Stard9 (StAR-related lipid transfer protein 9), Mus musculus [Q80TF6]

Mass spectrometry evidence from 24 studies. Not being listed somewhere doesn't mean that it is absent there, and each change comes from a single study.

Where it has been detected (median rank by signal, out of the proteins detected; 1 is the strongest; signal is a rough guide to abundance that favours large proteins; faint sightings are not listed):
tendon: #170 of 2300 (1 study)
sciatic nerve: #1700 of 6800 (2 studies, 1400 to 1900)
monocytic MDSCs: #870 of 1900 (1 study)
mammary tumor cells: #1600 of 2700 (1 study)
cortical GFP-negative cells: #2300 of 3900 (2 studies, 2000 to 2500)
microglia: #3200 of 6800 (4 studies, 850 to 4100)
retina: #3400 of 7300 (3 studies, 2400 to 4600)
bEnd.3 cells: #3000 of 5600 (1 study)
spinal cord macrophages: #4300 of 8400 (1 study)
pancreas: #4600 of 7900 (1 study)
ovary: #5000 of 7900 (1 study)
lung: #5600 of 9700 (1 study)
glomeruli: #5800 of 9700 (1 study)
IMG microglial cells: #5300 of 8100 (1 study)
gonadal white adipocytes: #5300 of 7600 (1 study)

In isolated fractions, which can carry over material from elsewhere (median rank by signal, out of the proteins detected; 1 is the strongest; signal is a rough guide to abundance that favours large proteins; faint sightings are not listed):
leptotene/zygotene spermatocytes, chromatin: #240 of 1700 (1 study)
dermal microvascular endothelial cells, extracellular vesicles: #580 of 3300 (1 study)

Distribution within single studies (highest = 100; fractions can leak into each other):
sciatic nerve 100

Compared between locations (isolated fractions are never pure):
GFP-positive interneurons vs GFP-negative cells, both sham [Mus musculus]: 3.3× higher (n=6)

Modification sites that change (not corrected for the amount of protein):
S1164 phosphorylation (Q80TF6): chronic insulin vs untreated, both insulin-stimulated [mouse 3T3-L1 adipocytes differentiated in culture]: 2.4× lower (n=4)
S3664 and/or S3669 phosphorylation (Q80TF6): insulin (100 nM, 10 min) vs no insulin, in control cells [mouse 3T3-L1 adipocytes differentiated in culture]: quantified only in control insulin (n=6)